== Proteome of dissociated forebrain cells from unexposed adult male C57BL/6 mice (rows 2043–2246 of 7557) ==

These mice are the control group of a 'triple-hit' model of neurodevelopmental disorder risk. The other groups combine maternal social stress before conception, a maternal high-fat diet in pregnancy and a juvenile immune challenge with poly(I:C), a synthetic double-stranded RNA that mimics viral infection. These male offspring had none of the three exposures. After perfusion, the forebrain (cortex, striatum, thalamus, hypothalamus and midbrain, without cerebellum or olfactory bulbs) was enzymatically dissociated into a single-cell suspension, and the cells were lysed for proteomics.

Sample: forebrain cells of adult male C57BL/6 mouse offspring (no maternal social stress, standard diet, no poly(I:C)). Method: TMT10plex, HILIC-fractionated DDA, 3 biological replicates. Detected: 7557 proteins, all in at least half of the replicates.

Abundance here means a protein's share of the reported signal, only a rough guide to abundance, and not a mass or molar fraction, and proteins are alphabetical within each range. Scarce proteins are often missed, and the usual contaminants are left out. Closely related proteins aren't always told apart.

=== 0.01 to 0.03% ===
* Abca9
* Acbd5
* Actr1a
* Acyp2
* Adam10
* Adh1
* Agfg1
* Aldh1b1
* Anapc1
* Ank1
* Appl1
* Arfgap3
* Arhgap21
* Aspscr1
* Atl1
* Atp2c1
* Atp5f1e
* Atp6ap1
* Atxn2
* Atxn2l
* Babam1
* Baiap2
* Bdh1
* Bpnt2
* Camk1d
* Carmil1
* Cbs
* Ccdc93
* Cdc16
* Cdk5
* Cdkn2aip
* Cep135
* Cep170
* Cfap57
* Col6a3
* Crnkl1
* Cryzl1
* Csnk1d
* Cst3
* Ctbp1
* Ctr9
* Ctsz
* Cul4a
* Cyp20a1
* Ddx18
* Denr
* Dnajc10
* Dpp7
* Dpp8
* Dynlrb1
* Eif4a2
* Ewsr1
* Exoc6b
* F11r
* Fam98a
* Fam98b
* Fbxo2
* Fis1
* Fkbp9
* Fmnl1
* Fry
* Gba1
* Golim4
* Gprin1
* Gstt1
* Gtpbp4
* Hdac2
* Herc4
* Hist1h2ap/Hist1h2ao/Hist1h2an/…
* Hnmt
* Hsd17b8
* Ifi47
* Ift140
* Ift74
* Ift81
* Igbp1
* Inpp5a
* Inppl1
* Ints3
* Irgm1
* Isoc1
* Ist1
* Itgb2
* Kbtbd11
* Kidins220
* Kif3a
* Lnpep
* Lrrc59
* Magi1
* Man2c1
* Manba
* Mapk8ip3
* Mark2
* Mcu
* Mfap1b/Mfap1a
* Mff
* Mfn2
* Mtx2
* Mycbp
* Naaa
* Ncald
* Ncln
* Ndrg4
* Ndufaf2
* Nfkb1
* Nipsnap3b
* Nmt2
* Nr3c1
* Nub1
* Nudt21
* Nup58
* Ociad1
* P4ha1
* Pam
* Pbrm1
* Pcsk1n
* Pcyt1a
* Pcyt2
* Pdlim3
* Pdlim7
* Pdzd8
* Pkn1
* Pld1
* Pnp
* Pnpla6
* Polr2c
* Ppfia1
* Ppig
* Ppme1
* Prkar2b
* Prkca
* Prkce
* Prmt5
* Prnp
* Prpf31
* Psma2
* Psmd14
* Psmd7
* Psmd8
* Ptpn1
* Rad50
* Rasa3
* Rasal1
* Rbbp9
* Rbm26
* Reep1
* RO60
* Rpl18a
* Rpl30
* Rpl32
* Rragc
* S100a5
* Sap18
* Scaf11
* Scrn3
* Scyl2
* Sdr39u1
* Septin6
* Setd7
* Sgpl1
* Skic8
* Slc27a1
* Slc39a7
* Slc7a5
* Snap29
* Snx12
* Snx9
* Spata18
* Spcs2
* Srsf3
* Strn3
* Suox
* Sv2b
* Synrg
* Syt7
* Tdrp
* Them4
* Thoc1
* Timm50
* Tnpo2
* Tprg1l
* Trappc12
* Trim25
* Trio
* Ttll12
* Ube3c
* Unc45a
* Usp24
* Usp4
* Vbp1
* Vps50
* Vps51
* Vps53
* Washc4
* Wbp2
* Wdr18
* Wdr35
* Wdr37
* Wdr44
* Wdr5
* Xpo5
* Xrcc5
* Zcchc8
* Znf326